**Gallus gallus SEC11C Signal peptidase complex catalytic subunit SEC11 [A0A1D5PRA3]**

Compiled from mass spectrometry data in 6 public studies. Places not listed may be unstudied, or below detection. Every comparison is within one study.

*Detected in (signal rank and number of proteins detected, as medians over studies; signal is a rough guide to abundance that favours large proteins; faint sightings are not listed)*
  liver; rank 640 of 5300 (1 study)
  DT40 cells; rank 2600 of 5100 (2 studies)
  brain; rank 4300 of 6300 (1 study)

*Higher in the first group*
  chondrogenic micromass cultures from chicken embryonic limb bud chondroprogenitor cells | day 15 vs day 1 of chondrogenic culture | 6.4-fold (n=3)
  chondrogenic micromass cultures from chicken embryonic limb bud chondroprogenitor cells | day 6 vs day 1 of chondrogenic culture | 2.1-fold (n=3)

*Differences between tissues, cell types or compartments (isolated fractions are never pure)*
  Gallus gallus embryo cells | migrasomes (collagen) vs cell body | 2.9-fold higher (n=3)
  Gallus gallus embryo cells | migrasomes (trypsin) vs cell body | 2.5-fold higher (n=2)